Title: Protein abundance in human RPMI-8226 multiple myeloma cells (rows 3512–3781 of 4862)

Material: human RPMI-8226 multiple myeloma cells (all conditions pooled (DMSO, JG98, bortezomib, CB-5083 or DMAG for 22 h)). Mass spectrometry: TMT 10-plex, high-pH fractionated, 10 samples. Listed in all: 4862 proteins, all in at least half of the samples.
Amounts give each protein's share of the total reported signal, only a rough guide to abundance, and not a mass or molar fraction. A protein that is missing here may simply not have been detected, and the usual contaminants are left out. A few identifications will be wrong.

ZDHHC5 (Palmitoyltransferase ZDHHC5): 25 ppm; NUBPL (Iron-sulfur cluster transfer protein NUBPL): 25 ppm; ZC3H7A (Zinc finger CCCH domain-containing protein 7A): 25 ppm; MKRN2 (E3 ubiquitin-protein ligase makorin-2): 25 ppm; MRPL48 (Large ribosomal subunit protein mL48): 25 ppm; SIRT5 (NAD-dependent protein deacylase sirtuin-5, mitochondrial): 25 ppm; ARHGAP18 (Rho GTPase-activating protein 18): 25 ppm; VPS72 (Vacuolar protein sorting-associated protein 72 homolog): 25 ppm; MRPL17 (Large ribosomal subunit protein bL17m): 25 ppm; SWAP70 (Switch-associated protein 70): 25 ppm; PIR (Pirin): 25 ppm; PSMF1 (Proteasome inhibitor PI31 subunit): 25 ppm; CERS6 (Ceramide synthase 6): 25 ppm; KLHL6 (Kelch-like protein 6): 25 ppm; HLA-DRA (HLA class II histocompatibility antigen, DR alpha chain): 25 ppm; RGN (Regucalcin): 25 ppm; RPS4Y1 (Small ribosomal subunit protein eS4, Y isoform 1): 25 ppm; EPN1 (Epsin-1): 25 ppm; CCDC43 (Coiled-coil domain-containing protein 43): 25 ppm; PMF1 (Polyamine-modulated factor 1): 25 ppm; RAB24 (Ras-related protein Rab-24): 25 ppm; SCRN2 (Secernin-2): 25 ppm; MCL1 (Induced myeloid leukemia cell differentiation protein Mcl-1): 25 ppm; RCCD1 (RCC1 domain-containing protein 1): 25 ppm; SSX1 (Protein SSX1): 25 ppm; STX10 (Syntaxin-10): 25 ppm; RPE/RPEL1 (Ribulose-phosphate 3-epimerase): 25 ppm; KHK (Ketohexokinase): 25 ppm.
RIC8A (Chaperone Ric-8A): 25 ppm; HPS6 (BLOC-2 complex member HPS6): 25 ppm; HSD17B7 (3-keto-steroid reductase/17-beta-hydroxysteroid dehydrogenase 7): 25 ppm; HECTD1 (E3 ubiquitin-protein ligase HECTD1): 25 ppm; APOBEC3C (DNA dC->dU-editing enzyme APOBEC-3C): 25 ppm; CLDN3 (Claudin-3): 25 ppm; PIK3R4 (Phosphoinositide 3-kinase regulatory subunit 4): 25 ppm; CD53 (Leukocyte surface antigen CD53): 25 ppm; PITHD1 (PITH domain-containing protein 1): 25 ppm; ZCRB1 (Zinc finger CCHC-type and RNA-binding motif-containing protein 1): 25 ppm; PDE4DIP (Myomegalin): 24 ppm; TATDN3 (Deoxyribonuclease TATDN3): 24 ppm; CAPN15 (Calpain-15): 24 ppm; TMEM179B (Transmembrane protein 179B): 24 ppm; TBC1D9B (TBC1 domain family member 9B): 24 ppm; NOTCH1 (Neurogenic locus notch homolog protein 1): 24 ppm; RNGTT (mRNA-capping enzyme): 24 ppm; ZNF512B (Zinc finger protein 512B): 24 ppm; MED6 (Mediator of RNA polymerase II transcription subunit 6): 24 ppm; MEF2C (Myocyte-specific enhancer factor 2C): 24 ppm; DECR2 (Peroxisomal 2,4-dienoyl-CoA reductase [(3E)-enoyl-CoA-producing]): 24 ppm; AKAP17A (A-kinase anchor protein 17A): 24 ppm; ASF1A (Histone chaperone ASF1A): 24 ppm; BET1 (BET1 homolog): 24 ppm; ABCD3 (ATP-binding cassette sub-family D member 3): 24 ppm; POLR2K (DNA-directed RNA polymerases I, II, and III subunit RPABC4): 24 ppm; C5orf22 (UPF0489 protein C5orf22): 24 ppm; TTI2 (TELO2-interacting protein 2): 24 ppm.
TOMM6 (Mitochondrial import receptor subunit TOM6 homolog): 24 ppm; SH3BP1 (SH3 domain-binding protein 1): 24 ppm; KIFBP (KIF-binding protein): 24 ppm; DOP1B (Protein DOP1B): 24 ppm; FLYWCH1 (FLYWCH-type zinc finger-containing protein 1): 24 ppm; USP24 (Ubiquitin carboxyl-terminal hydrolase 24): 24 ppm; BOLA3 (BolA-like protein 3): 24 ppm; WAPL (Wings apart-like protein homolog): 24 ppm; ZFAND6 (AN1-type zinc finger protein 6): 24 ppm; RPTOR (Regulatory-associated protein of mTOR): 24 ppm; TAF1L/TAF1 (Transcription initiation factor TFIID subunit 1-like): 24 ppm; YIPF5 (Protein YIPF5): 24 ppm; HSBP1 (Heat shock factor-binding protein 1): 24 ppm; ARL6IP1 (ADP-ribosylation factor-like protein 6-interacting protein 1): 24 ppm; ST3GAL1 (CMP-N-acetylneuraminate-beta-galactosamide-alpha-2,3-sialyltransferase 1): 24 ppm; MARK2 (Serine/threonine-protein kinase MARK2): 24 ppm; POLR2L (DNA-directed RNA polymerases I, II, and III subunit RPABC5): 24 ppm; MIB1 (E3 ubiquitin-protein ligase MIB1): 24 ppm; RUNX3 (Runt-related transcription factor 3): 24 ppm; RNF126 (E3 ubiquitin-protein ligase RNF126): 24 ppm; UBE4B (Ubiquitin conjugation factor E4 B): 24 ppm; TRAPPC9 (Trafficking protein particle complex subunit 9): 24 ppm; AAAS (Aladin): 24 ppm; ATF3 (Cyclic AMP-dependent transcription factor ATF-3): 24 ppm; IFT25 (Intraflagellar transport protein 25 homolog): 23 ppm; MT-CO2 (Cytochrome c oxidase subunit 2): 23 ppm; MVK (Mevalonate kinase): 23 ppm; WDR77 (Methylosome protein WDR77): 23 ppm.
SPRYD7 (SPRY domain-containing protein 7): 23 ppm; AP1S1 (AP-1 complex subunit sigma-1A): 23 ppm; TUT1 (Speckle targeted PIP5K1A-regulated poly(A) polymerase): 23 ppm; RAF1 (RAF proto-oncogene serine/threonine-protein kinase): 23 ppm; INTS12 (Integrator complex subunit 12): 23 ppm; SPECC1L (Cytospin-A): 23 ppm; RETSAT (All-trans-retinol 13,14-reductase): 23 ppm; CREBBP (CREB-binding protein): 23 ppm; PDCD7 (Programmed cell death protein 7): 23 ppm; UBE3C (Ubiquitin-protein ligase E3C): 23 ppm; BLM (RecQ-like DNA helicase BLM): 23 ppm; TIMM23/TIMM23B (Mitochondrial import inner membrane translocase subunit Tim23): 23 ppm; GOLGA4 (Golgin subfamily A member 4): 23 ppm; MRPL54 (Large ribosomal subunit protein mL54): 23 ppm; MNX1 (Motor neuron and pancreas homeobox protein 1): 23 ppm; TDP2 (Tyrosyl-DNA phosphodiesterase 2): 23 ppm; RABL6 (Rab-like protein 6): 23 ppm; PNPLA6 (Patatin-like phospholipase domain-containing protein 6): 23 ppm; IRF2BPL (Probable E3 ubiquitin-protein ligase IRF2BPL): 23 ppm; CD99L2 (CD99 antigen-like protein 2): 23 ppm; EIF4G3 (Eukaryotic translation initiation factor 4 gamma 3): 23 ppm; MTHFD2L (Bifunctional methylenetetrahydrofolate dehydrogenase/cyclohydrolase 2, mitochondrial): 23 ppm; MIOS (GATOR2 complex protein MIOS): 23 ppm; DDX28 (Probable ATP-dependent RNA helicase DDX28): 23 ppm; SMTN (Smoothelin): 23 ppm; TNFRSF10A (Tumor necrosis factor receptor superfamily member 10A): 23 ppm; C19orf53 (Leydig cell tumor 10 kDa protein homolog): 23 ppm; E2F4 (Transcription factor E2F4): 23 ppm.
MINPP1 (Multiple inositol polyphosphate phosphatase 1): 23 ppm; LSM2 (U6 snRNA-associated Sm-like protein LSm2): 23 ppm; ZFYVE19 (Abscission/NoCut checkpoint regulator): 23 ppm; AMFR (E3 ubiquitin-protein ligase AMFR): 22 ppm; PIGS (GPI-anchor transamidase component PIGS): 22 ppm; TOM1 (Target of Myb1 membrane trafficking protein): 22 ppm; OSBPL3 (Oxysterol-binding protein-related protein 3): 22 ppm; TPMT (Thiopurine S-methyltransferase): 22 ppm; APIP (Methylthioribulose-1-phosphate dehydratase): 22 ppm; MED29 (Mediator of RNA polymerase II transcription subunit 29): 22 ppm; TEX2 (Testis-expressed protein 2): 22 ppm; SMG9 (Nonsense-mediated mRNA decay factor SMG9): 22 ppm; COMMD2 (COMM domain-containing protein 2): 22 ppm; MAEA (E3 ubiquitin-protein transferase MAEA): 22 ppm; KNSTRN (Small kinetochore-associated protein): 22 ppm; GMEB2 (Glucocorticoid modulatory element-binding protein 2): 22 ppm; COG3 (Conserved oligomeric Golgi complex subunit 3): 22 ppm; MBD4 (Methyl-CpG-binding domain protein 4): 22 ppm; SELENOK (Selenoprotein K): 22 ppm; GMPR2 (GMP reductase 2): 22 ppm; PAXBP1 (PAX3- and PAX7-binding protein 1): 22 ppm; STX16 (Syntaxin-16): 22 ppm; SEC24A (Protein transport protein Sec24A): 22 ppm; MARK3 (MAP/microtubule affinity-regulating kinase 3): 22 ppm; RABAC1 (Prenylated Rab acceptor protein 1): 22 ppm; PEX11B (Peroxisomal membrane protein 11B): 22 ppm; ROCK1 (Rho-associated protein kinase 1): 22 ppm; BCAS3 (BCAS3 microtubule associated cell migration factor): 22 ppm.
DDA1 (DET1- and DDB1-associated protein 1): 22 ppm; MICOS10 (MICOS complex subunit MIC10): 22 ppm; TRIOBP (TRIO and F-actin-binding protein): 22 ppm; CSNK1E (Casein kinase I isoform epsilon): 22 ppm; CSTF2T (Cleavage stimulation factor subunit 2 tau variant): 22 ppm; NCOA3 (Nuclear receptor coactivator 3): 22 ppm; CRYZL1 (Quinone oxidoreductase-like protein 1): 22 ppm; MAP1S (Microtubule-associated protein 1S): 22 ppm; ENOPH1 (Enolase-phosphatase E1): 22 ppm; CASP7 (Caspase-7): 22 ppm; AAMDC (Mth938 domain-containing protein): 22 ppm; IRAK1 (Interleukin-1 receptor-associated kinase 1): 22 ppm; ATE1 (Arginyl-tRNA--protein transferase 1): 22 ppm; TRAPPC13 (Trafficking protein particle complex subunit 13): 22 ppm; NIPSNAP3A (Protein NipSnap homolog 3A): 22 ppm; SGPL1 (Sphingosine-1-phosphate lyase 1): 22 ppm; SERPINB8 (Serpin B8): 22 ppm; FARS2 (Phenylalanine--tRNA ligase, mitochondrial): 22 ppm; DNAJB12 (DnaJ homolog subfamily B member 12): 22 ppm; RPUSD3 (Mitochondrial mRNA pseudouridine synthase RPUSD3): 22 ppm; ATP7A (Copper-transporting ATPase 1): 21 ppm; BCKDK (Branched-chain alpha-ketoacid dehydrogenase kinase): 21 ppm; TCIRG1 (V-type proton ATPase 116 kDa subunit a 3): 21 ppm; POLR3F (DNA-directed RNA polymerase III subunit RPC6): 21 ppm; ORC4 (Origin recognition complex subunit 4): 21 ppm; CC2D1B (Coiled-coil and C2 domain-containing protein 1B): 21 ppm; CMC4 (Cx9C motif-containing protein 4): 21 ppm; EAPP (E2F-associated phosphoprotein): 21 ppm.
GPR89B/GPR89A (Golgi pH regulator B): 21 ppm; BCR (Breakpoint cluster region protein): 21 ppm; EPHB2 (Ephrin type-B receptor 2): 21 ppm; MND1 (Meiotic nuclear division protein 1 homolog): 21 ppm; PARVB/PARVA (Beta-parvin): 21 ppm; DNAJB6 (DnaJ homolog subfamily B member 6): 21 ppm; MCM3AP (Germinal-center associated nuclear protein): 21 ppm; CASC3 (Protein CASC3): 21 ppm; PRIM2 (DNA primase large subunit): 21 ppm; SREBF1 (Sterol regulatory element-binding protein 1): 21 ppm; SLC25A19 (Mitochondrial thiamine pyrophosphate carrier): 21 ppm; MRI1 (Methylthioribose-1-phosphate isomerase): 21 ppm; GEMIN4 (Gem-associated protein 4): 21 ppm; MRPL30 (Large ribosomal subunit protein uL30m): 21 ppm; RBMX2 (RNA-binding motif protein, X-linked 2): 21 ppm; DDX12P/DDX11 (Putative ATP-dependent DNA helicase DDX12): 21 ppm; PHC3 (Polyhomeotic-like protein 3): 21 ppm; TUT4 (Terminal uridylyltransferase 4): 21 ppm; RPS6KA5 (Ribosomal protein S6 kinase alpha-5): 21 ppm; ARRB1 (Beta-arrestin-1): 21 ppm; KIF1B (Kinesin-like protein KIF1B): 21 ppm; DPM3 (Dolichol-phosphate mannosyltransferase subunit 3): 21 ppm; GEMIN6 (Gem-associated protein 6): 21 ppm; ATG4B (Cysteine protease ATG4B): 21 ppm; PPT1 (Palmitoyl-protein thioesterase 1): 21 ppm; PANK4 (4'-phosphopantetheine phosphatase): 21 ppm; PIM2 (Serine/threonine-protein kinase pim-2): 21 ppm; PRPF38B (Pre-mRNA-splicing factor 38B): 21 ppm.
CCDC90B (Coiled-coil domain-containing protein 90B, mitochondrial): 21 ppm; WDR81 (WD repeat-containing protein 81): 21 ppm; SUDS3 (Sin3 histone deacetylase corepressor complex component SDS3): 20 ppm; PLXNA1/PLXNA4/PLXNA2 (Plexin-A1): 20 ppm; AKAP13 (A-kinase anchor protein 13): 20 ppm; DERL1 (Derlin-1): 20 ppm; ANAPC16 (Anaphase-promoting complex subunit 16): 20 ppm; CDCA5 (Sororin): 20 ppm; IRF3 (Interferon regulatory factor 3): 20 ppm; CNOT9 (CCR4-NOT transcription complex subunit 9): 20 ppm; CEP55 (Centrosomal protein of 55 kDa): 20 ppm; FCHSD2 (F-BAR and double SH3 domains protein 2): 20 ppm; POLR2M (DNA-directed RNA polymerase II subunit GRINL1A): 20 ppm; LAMTOR2 (Ragulator complex protein LAMTOR2): 20 ppm; NAGLU (Alpha-N-acetylglucosaminidase): 20 ppm; COMMD1 (COMM domain-containing protein 1): 20 ppm; HACD2 (Very-long-chain (3R)-3-hydroxyacyl-CoA dehydratase 2): 20 ppm; NHLRC2 (NHL repeat-containing protein 2): 20 ppm; UQCC2 (Ubiquinol-cytochrome c reductase complex assembly factor 2): 20 ppm; AURKA (Aurora kinase A): 20 ppm; RSU1 (Ras suppressor protein 1): 20 ppm; TCF4 (Transcription factor 4): 20 ppm; UNC13B (Protein unc-13 homolog B): 20 ppm; DDX59 (Probable ATP-dependent RNA helicase DDX59): 20 ppm; RRP36 (Ribosomal RNA processing protein 36 homolog): 20 ppm; MYO1A (Unconventional myosin-Ia): 20 ppm; FIGNL1 (Fidgetin-like protein 1): 20 ppm; HLA-DRB1 (HLA class II histocompatibility antigen, DRB1 beta chain): 20 ppm.
C5orf24 (UPF0461 protein C5orf24): 20 ppm; CCDC127 (Coiled-coil domain-containing protein 127): 20 ppm; CD109 (CD109 antigen): 20 ppm; HDAC6 (Protein deacetylase HDAC6): 20 ppm; HEBP1 (Heme-binding protein 1): 20 ppm; DHPS (Deoxyhypusine synthase): 20 ppm; LANCL2 (LanC-like protein 2): 20 ppm; TUFT1 (Tuftelin): 20 ppm; ZNFX1 (NFX1-type zinc finger-containing protein 1): 20 ppm; KANSL1 (KAT8 regulatory NSL complex subunit 1): 20 ppm; PHKA1 (Phosphorylase b kinase regulatory subunit alpha, skeletal muscle isoform): 20 ppm; DUSP3 (Dual specificity protein phosphatase 3): 20 ppm; SLC25A1 (Tricarboxylate transport protein, mitochondrial): 20 ppm; LCLAT1 (Lysocardiolipin acyltransferase 1): 20 ppm; REEP4 (Receptor expression-enhancing protein 4): 20 ppm; POLG (DNA polymerase subunit gamma-1): 20 ppm; GFER (FAD-linked sulfhydryl oxidase ALR): 20 ppm; THG1L (Probable tRNA(His) guanylyltransferase): 19 ppm; VPS16 (Vacuolar protein sorting-associated protein 16 homolog): 19 ppm; SS18L2 (SS18-like protein 2): 19 ppm; R3HDM4 (R3H domain-containing protein 4): 19 ppm; UIMC1 (BRCA1-A complex subunit RAP80): 19 ppm; RAB43 (Ras-related protein Rab-43): 19 ppm; TRUB1 (Pseudouridylate synthase TRUB1): 19 ppm; RCOR3 (REST corepressor 3): 19 ppm; TOR2A (Torsin-2A): 19 ppm; ZC3H7B (Zinc finger CCCH domain-containing protein 7B): 19 ppm; USP19 (Ubiquitin carboxyl-terminal hydrolase 19): 19 ppm.
TAPT1 (Transmembrane anterior posterior transformation protein 1 homolog): 19 ppm; GLT8D1 (Glycosyltransferase 8 domain-containing protein 1): 19 ppm; LRRC41 (Leucine-rich repeat-containing protein 41): 19 ppm; SH2D2A (SH2 domain-containing protein 2A): 19 ppm; AIF1L (Allograft inflammatory factor 1-like): 19 ppm; NEMP1 (Nuclear envelope integral membrane protein 1): 19 ppm; CREB1 (Cyclic AMP-responsive element-binding protein 1): 19 ppm; DDB2 (DNA damage-binding protein 2): 19 ppm; SCYL2 (SCY1-like protein 2): 19 ppm; PIEZO1 (Piezo-type mechanosensitive ion channel component 1): 19 ppm; TIMM10B (Mitochondrial import inner membrane translocase subunit Tim10 B): 19 ppm; COMT (Catechol O-methyltransferase): 19 ppm; GIMAP4 (GTPase IMAP family member 4): 19 ppm; MRPL38 (Large ribosomal subunit protein mL38): 19 ppm; DSCC1 (Sister chromatid cohesion protein DCC1): 19 ppm; VKORC1L1 (Vitamin K epoxide reductase complex subunit 1-like protein 1): 19 ppm; USP11 (Ubiquitin carboxyl-terminal hydrolase 11): 19 ppm; SHOC2 (Leucine-rich repeat protein SHOC-2): 19 ppm.